# SPINT2 (Kunitz-type protease inhibitor 2), Homo sapiens [O43291] (entries 1 to 203 of 406)

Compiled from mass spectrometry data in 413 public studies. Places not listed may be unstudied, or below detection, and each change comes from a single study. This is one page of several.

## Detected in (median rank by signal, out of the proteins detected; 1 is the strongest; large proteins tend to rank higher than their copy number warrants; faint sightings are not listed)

* PEO1 cells; no. 580 of 6300 (1 study)
* OVCAR-3 cells; no. 620 of 7300 (3 studies, 290 to 3300)
* jejunal enteroids; no. 600 of 6700 (1 study)
* urine; no. 290 of 1300 (8 studies, middle half 200 to 640)
* NCI-H660 cells; no. 820 of 9500 (1 study)
* COR-L24 cells; no. 820 of 8500 (1 study)
* 3D intestinal model; no. 300 of 1100 (1 study)
* HT-29 cells; no. 870 of 7100 (6 studies, 570 to 3700)
* SUIT-2 cells; no. 550 of 2500 (1 study)
* CaOV3 cells; no. 790 of 5000 (1 study)
* HCT-15 cells; no. 940 of 5900 (2 studies, 580 to 1300)
* JSQ-3 cells; no. 720 of 3300 (1 study)
* NIH:OVCAR-3 cells; no. 950 of 4900 (1 study)
* RERF-LC-KJ cells; no. 830 of 3300 (1 study)
* BxPC-3 cells; no. 860 of 3300 (3 studies, 860 to 960)
* 3D intestinal model (Homo sapiens with Entamoeba histolytica); no. 550 of 1200 (1 study)
* cerebrospinal fluid; no. 490 of 970 (12 studies, middle half 370 to 550)
* SCC61 cells; no. 910 of 3300 (1 study)
* A549-ACE2 cells (Homo sapiens with Severe acute respiratory syndrome-related coronavirus); no. 1200 of 5700 (1 study)
* A431 cells; no. 1400 of 7900 (3 studies, 930 to 1800)
* Calu-3 cells; no. 1400 of 7400 (2 studies, 860 to 2000)
* AGS cells; no. 1200 of 5300 (3 studies, 1100 to 1400)
* SU.86.86 cells; no. 1500 of 7900 (1 study)
* prostate cancer cells; no. 1500 of 7100 (3 studies, 420 to 3800)
* Panc-1 cells; no. 1400 of 5900 (7 studies, 780 to 3600)
* KM12 cells; no. 1300 of 5500 (2 studies)
* OE19 cells; no. 1000 of 3200 (1 study)
* breast tumor; no. 1200 of 4400 (2 studies, 650 to 1700)
* OVSAHO cells; no. 1300 of 5000 (1 study)
* MKN45 cells; no. 910 of 2400 (1 study)
* patient-derived tumoroids; no. 1500 of 6600 (1 study)
* OE33 cells; no. 1300 of 4600 (2 studies, 1100 to 1500)
* SW1463 cells; no. 1800 of 8600 (1 study)
* LS174T cells; no. 1400 of 4700 (2 studies, 810 to 1900)
* HPAC cells; no. 980 of 2400 (3 studies, 760 to 2800)
* EBC-1 cells; no. 1400 of 5000 (2 studies, 1300 to 1600)
* Caki-2 cells; no. 1200 of 3300 (1 study)
* Ishikawa cells; no. 1500 of 5400 (2 studies, 100 to 2900)
* EGI-1 cells; no. 1600 of 5800 (1 study)
* JHOC-5 cells; no. 1800 of 6900 (2 studies, 1400 to 2100)
* RMG-1 cells; no. 1100 of 2500 (1 study)
* MCF-7 cells; no. 1600 of 5400 (24 studies, middle half 1400 to 2000)
* intestinal organoid monolayers (Homo sapiens with microbial community); no. 1700 of 6300 (1 study)
* Capan-2 cells; no. 1100 of 2400 (3 studies, 570 to 1800)
* BT12 cells; no. 1100 of 2400 (1 study)
* SQ20B cells; no. 1300 of 3200 (1 study)
* NCI-H2030 cells; no. 1700 of 5600 (2 studies, 770 to 2600)
* HPAF-II cells; no. 1400 of 3800 (2 studies, 1200 to 1700)
* prostate cancer organoids; no. 1900 of 7100 (1 study)
* Calu-3 cells (Homo sapiens with Severe acute respiratory syndrome coronavirus 2); no. 2000 of 7400 (3 studies, 1300 to 3600)
* 1411H cells; no. 1100 of 2100 (1 study)
* Caco-2 cells; no. 1600 of 4500 (5 studies, 680 to 2200)
* HPDE cells; no. 1200 of 2500 (1 study)
* CFPAC-1 cells; no. 1100 of 2200 (2 studies, 970 to 1300)
* SNU-C5 cells (Homo sapiens with Escherichia coli); no. 2300 of 9100 (1 study)
* pancreatic cancer cell lines; no. 1400 of 3500 (1 study)
* DLD-1 cells; no. 1600 of 4200 (8 studies, middle half 1300 to 2100)
* Huh7 cells (Homo sapiens with Severe acute respiratory syndrome coronavirus 2); no. 1600 of 4200 (1 study)
* LS1034 cells; no. 2200 of 7900 (1 study)
* OECM-1 cells; no. 2000 of 6700 (1 study)
* induced hepatocytes; no. 1900 of 5900 (1 study)
* PL45 cells; no. 1200 of 2500 (1 study)
* ABC-1 cells; no. 1400 of 3300 (1 study)
* BeWo b30 cells; no. 1600 of 4000 (1 study)
* MDA-MB-468 cells; no. 2100 of 6700 (3 studies, 1400 to 2200)
* SiHa cells (Homo sapiens with Human papillomavirus type 16); no. 1600 of 3900 (1 study)
* prostate tumor orthograft (Homo sapiens with Mus musculus); no. 1400 of 3000 (1 study)
* A549-ACE2 cells; no. 2000 of 6000 (2 studies, 1100 to 2800)
* CD4+ T cells; no. 2200 of 7700 (1 study)
* trophectoderm-like cells; no. 2400 of 8600 (1 study)
* BPH1 cells; no. 1000 of 1600 (1 study)
* mammary xenograft tumor (Homo sapiens with Mus musculus); no. 2300 of 8100 (1 study)
* VM-Cub-1 cells; no. 1300 of 2400 (1 study)
* SNU-C5 cells; no. 2400 of 8000 (1 study)
* colon organoids; no. 2300 of 7500 (1 study)
* SCC-25 cells; no. 1500 of 3300 (1 study)
* pancreatic islets; no. 2000 of 5200 (2 studies, 1900 to 2000)
* N/TERT-1 keratinocytes; no. 2300 of 6900 (1 study)
* H441 cells; no. 2400 of 7600 (3 studies, 1900 to 2500)
* SW480 cells; no. 2300 of 6800 (6 studies, 610 to 3100)
* LS180 cells; no. 2900 of 11000 (1 study)
* BT-20 cells; no. 2500 of 8100 (1 study)
* Caco-2 cells (Homo sapiens with Severe acute respiratory syndrome coronavirus 2); no. 2000 of 4900 (3 studies, 1700 to 2400)
* KM12L4a cells; no. 2200 of 5600 (1 study)
* bronchial epithelial cells; no. 1700 of 3600 (2 studies, 1000 to 2400)
* germinal vesicle oocytes; no. 2300 of 6000 (1 study)
* keratinocytes; no. 1900 of 4000 (5 studies, 1200 to 2600)
* colorectal adenoma; no. 2400 of 6300 (2 studies, 2100 to 2600)
* A549-hACE2 cells (Homo sapiens with Severe acute respiratory syndrome coronavirus 2); no. 2500 of 6700 (1 study)
* HSC-6 cells; no. 1700 of 3200 (1 study)
* MFM223 and MDA-MB-231 cells; no. 2500 of 6900 (1 study)
* colorectal cancer organoids; no. 2400 of 6200 (3 studies, 900 to 3500)
* low-grade serous ovarian carcinoma cell lines; no. 2200 of 5500 (1 study)
* A549-hACE2 cells; no. 2500 of 6700 (1 study)
* H1944 cells; no. 1600 of 2700 (1 study)
* SK-OV-3 cells; no. 1900 of 3900 (1 study)
* hematopoietic stem cells; no. 1800 of 3500 (1 study)
* CuFi-5 cells; no. 1900 of 3700 (1 study)
* LM2 cells; no. 2800 of 7400 (1 study)
* HCT116 cells; no. 2400 of 5700 (27 studies, middle half 2100 to 2900)
* NUGC-4 cells; no. 1600 of 2300 (1 study)
* A549 cells (Homo sapiens with Severe acute respiratory syndrome coronavirus 2); no. 2200 of 4500 (3 studies, 1800 to 3500)
* 22Rv1 cells; no. 2300 of 5200 (5 studies, 1100 to 2900)
* induced pluripotent stem cells; no. 2900 of 7900 (10 studies, middle half 2500 to 3800)
* CHLA-266 cells; no. 1700 of 2700 (1 study)
* jejunal mucosa; no. 2700 of 6400 (1 study)
* HGEK-16 gingival keratinocytes; no. 1900 of 3100 (1 study)
* A549-ACE2 cells (Homo sapiens with Severe acute respiratory syndrome coronavirus 2); no. 2600 of 6000 (2 studies, 1500 to 3700)
* head and neck squamous cell carcinoma tumor; no. 3300 of 9200 (1 study)
* A549 cells; no. 2800 of 6500 (21 studies, middle half 2300 to 3300)
* PSN1 cells; no. 3300 of 8900 (1 study)
* urothelial cells (Homo sapiens with BK polyomavirus); no. 3000 of 7500 (1 study)
* DU145 cells; no. 2700 of 6200 (2 studies, 2200 to 3300)
* trophoblast stem cells; no. 2500 of 5200 (2 studies, 2300 to 2700)
* ovarian tumor; no. 3200 of 8100 (2 studies, 2600 to 3700)
* gastric cancer cell lines; no. 3000 of 7500 (1 study)
* exocrine pancreas; no. 2900 of 6700 (1 study)
* VCaP cells; no. 2800 of 6300 (2 studies, 1400 to 4200)
* bronchial epithelial cells (Homo sapiens with Severe acute respiratory syndrome coronavirus 2); no. 2600 of 5400 (1 study)
* HGEK-16 gingival keratinocytes (Homo sapiens with Aggregatibacter actinomycetemcomitans); no. 2100 of 3300 (1 study)
* urothelial cells; no. 3100 of 7500 (1 study)
* NCI-H1568 cells; no. 3000 of 7200 (1 study)
* A549 cells (Homo sapiens with Simian adenovirus Y25 with Severe acute respiratory syndrome coronavirus 2); no. 2900 of 6400 (1 study)
* colorectal tumor; no. 3000 of 7000 (2 studies, 2500 to 3500)
* SW480 and SW620 cells; no. 2200 of 3700 (1 study)
* TT cells; no. 3300 of 8100 (1 study)
* MDA-MB-231 cells; no. 2600 of 4900 (21 studies, middle half 1700 to 3100)
* HGEK-16 gingival keratinocytes (Homo sapiens with Aggregatibacter aphrophilus); no. 2100 of 3300 (1 study)
* MCF10A cells; no. 3200 of 7200 (5 studies, 1600 to 5100)
* skin organoid epidermis; no. 3100 of 7100 (1 study)
* PC-3 cells; no. 3100 of 6600 (8 studies, middle half 2600 to 3200)
* pluripotent stem cells; no. 2900 of 5600 (1 study)
* pancreatic cancer cells; no. 3200 of 7000 (2 studies, 980 to 5400)
* RPMI 8226 cells; no. 2700 of 4900 (1 study)
* colon goblet cells; no. 3200 of 6800 (1 study)
* HBEC3-KT cells; no. 2700 of 4600 (1 study)
* bronchial epithelial cells (Homo sapiens with Severe acute respiratory syndrome-related coronavirus); no. 2900 of 5400 (1 study)
* MCF7 and T47D cells; no. 3400 of 7400 (1 study)
* AsPC-1 cells; no. 2700 of 4600 (2 studies, 1100 to 4300)
* HGEK-16 gingival keratinocytes (Homo sapiens with Aggregatibacter aphrophilus with Aggregatibacter actinomycetemcomitans); no. 2300 of 3300 (1 study)
* SW48 cells; no. 2300 of 3400 (1 study)
* T47D cells; no. 3200 of 6400 (2 studies, 3100 to 3300)
* SW620 cells; no. 3300 of 6500 (3 studies, 1500 to 3700)
* kidney organoids; no. 2700 of 4200 (1 study)
* luminal progenitor cells; no. 3200 of 5800 (1 study)
* OCI-Ly1 cells; no. 3700 of 7900 (1 study)
* pancreatic tumor; no. 3800 of 8200 (2 studies, 3300 to 4300)
* iPSC-derived midbrain dopaminergic neurons; no. 3500 of 6800 (2 studies, 3200 to 3700)
* KURAMOCHI cells; no. 3000 of 5100 (1 study)
* Ramos cells; no. 2700 of 4200 (1 study)
* intracellular in epithelial cells (Pseudomonas aeruginosa with Homo sapiens); no. 2700 of 4200 (1 study)
* HEL cells; no. 3100 of 5500 (1 study)
* UT-7 cells; no. 3300 of 5900 (1 study)
* BT-474 cells; no. 3700 of 7300 (2 studies, 3000 to 4400)
* renal proximal tubular epithelial cells; no. 3700 of 7500 (1 study)
* MEG-01 cells; no. 3700 of 7300 (2 studies, 3400 to 4000)
* NCI-H292 cells; no. 3400 of 6000 (1 study)
* breast; no. 3300 of 5900 (1 study)
* A549 cells (Homo sapiens with Influenza A virus); no. 4100 of 8800 (2 studies, 2300 to 5800)
* HEK293 cells; no. 3700 of 7300 (11 studies, middle half 2600 to 4600)
* H9 embryonic stem cells; no. 3000 of 4600 (1 study)
* ovarian carcinoma; no. 2900 of 4400 (1 study)
* renal proximal tubular epithelial cells (Homo sapiens with BK polyomavirus); no. 3900 of 7500 (1 study)
* LNCaP cells; no. 3500 of 6300 (5 studies, 1900 to 4100)
* sperm; no. 3200 of 5000 (3 studies, 2700 to 3500)
* KYSE-270 cells; no. 4100 of 8300 (1 study)
* bronchoalveolar lavage fluid; no. 3100 of 4600 (1 study)
* craniopharyngioma; no. 3300 of 5300 (1 study)
* iPSC-derived cardiomyocytes; no. 4800 of 11000 (1 study)
* stem cell-derived islets; no. 3100 of 4700 (1 study)
* LP-1 cells; no. 4100 of 8100 (1 study)
* 2-cell embryo; no. 3600 of 6100 (1 study)
* OVCAR-8 cells; no. 3600 of 6000 (1 study)
* enteroids; no. 3700 of 6300 (1 study)
* HUVEC-CS cells; no. 3600 of 5900 (1 study)
* SKOV3-IP1 cells; no. 3700 of 6300 (1 study)
* GP2d cells; no. 3800 of 6200 (1 study)
* A549 cells (Homo sapiens with Human adenovirus C serotype 5); no. 3600 of 5600 (1 study)
* transplanted colon organoids; no. 3900 of 6700 (1 study)
* tumor; no. 3800 of 6200 (1 study)
* MIA PaCa-2 cells; no. 4000 of 7000 (3 studies, 3600 to 4600)
* HEL92.1.7 cells; no. 3700 of 5800 (1 study)
* Panc 10.05 cells; no. 3600 of 5500 (1 study)
* articular chondrocytes; no. 4100 of 7200 (1 study)
* granulosa cells; no. 3700 of 5700 (1 study)
* embryoid bodies; no. 4200 of 7200 (1 study)
* KG-1a cells; no. 3800 of 6000 (1 study)
* SCaBER cells; no. 3700 of 5400 (1 study)
* pancreas; no. 4000 of 6400 (3 studies, 2900 to 4300)
* proximal tubular epithelial cells; no. 4000 of 6400 (1 study)
* kidney tubular epithelial cells; no. 4800 of 9200 (1 study)
* cervical squamous cell carcinoma cells; no. 4100 of 6300 (1 study)
* SW1990 cells; no. 4300 of 7000 (1 study)
* metastatic pancreatic ductal adenocarcinoma tumor; no. 4300 of 7000 (1 study)
* pancreatic neuroendocrine neoplasm; no. 4300 of 7000 (1 study)
* Jurkat cells; no. 4500 of 7500 (4 studies, 4200 to 5000)
* Flp-In T-REx 293 cells; no. 4700 of 8300 (1 study)
* Flp-In 293 cells; no. 4600 of 7700 (1 study)
* cancer cell lines; no. 4200 of 6600 (1 study)
* liver metastasis; no. 4400 of 7000 (1 study)
* cultured cancer cells; no. 4800 of 8300 (1 study)
* lung adenocarcinoma cells; no. 4400 of 7100 (2 studies, 3200 to 5600)
* ARPE-19 cells; no. 4800 of 8300 (1 study)